Title: Caenorhabditis elegans Fatty Acid CoA Synthetase family (acs-11) [Q20264]

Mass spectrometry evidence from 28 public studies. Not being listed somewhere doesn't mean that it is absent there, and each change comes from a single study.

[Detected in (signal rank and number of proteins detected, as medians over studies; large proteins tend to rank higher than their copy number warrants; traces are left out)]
* whole worm | #3 of 1400 (1 study)
* whole animal | #800 of 4300 (5 studies, 270 to 1300)
* whole organism | #880 of 3800 (7 studies, 330 to 1600)
* dauer larva | #840 of 3100 (1 study)
* whole body | #930 of 3300 (8 studies, middle half 420 to 1400)
* larva | #1200 of 3300 (1 study)
* L4 larva | #860 of 1700 (1 study)
* intestine | #1000 of 2100 (1 study)
* young adult | #1900 of 5200 (2 studies, 770 to 3000)

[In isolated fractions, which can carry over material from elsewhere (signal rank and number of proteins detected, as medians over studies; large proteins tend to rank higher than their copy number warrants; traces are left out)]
* whole-animal lysate, insoluble fraction | #260 of 2700 (1 study)
* whole-animal lysate, soluble fraction | #490 of 4000 (1 study)
* whole animal, insoluble fraction | #1000 of 3900 (1 study)

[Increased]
* single whole adult Caenorhabditis elegans worms; adult day 10 vs adult day 1: 2.1× (n=10)
* single whole adult Caenorhabditis elegans worms; adult day 5 vs adult day 1: 2.1× (n=11)
* single whole aged Caenorhabditis elegans worms; mobility class C vs mobility class A: 2.5× (n=10)
* single whole aged Caenorhabditis elegans worms; mobility class C vs mobility class B: 2.1× (n=10)
* whole adult Caenorhabditis elegans worms fed E. coli HT115; adult day 12 vs adult day 2, both control RNAi: 2.6× (n=5)
* whole day 5 adult Caenorhabditis elegans worms; rpn-6 RNAi vs empty vector RNAi: 1.6× (n=3)
* whole wild-type Caenorhabditis elegans worms grown on E. coli; metformin (100 mM) vs untreated, in wild-type worms: 1.9× (n=3)

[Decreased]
* whole daf-2(e1370) mutant Caenorhabditis elegans larvae; L3 larvae (exiting dauer) vs dauer larvae: 2.2× (n=3)
* soluble fraction of lysate from non-synchronized hsp-17 deletion Caenorhabditis elegans heated at 37 °C; added Sip1 vs no added chaperone: 1.5× (n=4)
* whole adult C. elegans worms; day 15 vs day 1 of adulthood, wild type: 1.6× (n=4)

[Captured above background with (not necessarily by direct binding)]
* streptavidin pull-downs from Caenorhabditis elegans worms; UFD-3 TurboID pull-down vs no TurboID control: 3.9× (n=3)

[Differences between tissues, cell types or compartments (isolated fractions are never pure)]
* Caenorhabditis elegans; gonad vs intestine, single-worm tissue: 7.2× lower (n=6)
* Caenorhabditis elegans; gonad vs intestine, tissue pooled from five worms: 9.5× lower (n=4)
* Caenorhabditis elegans; gonad vs intestine: 8.6× lower (n=3)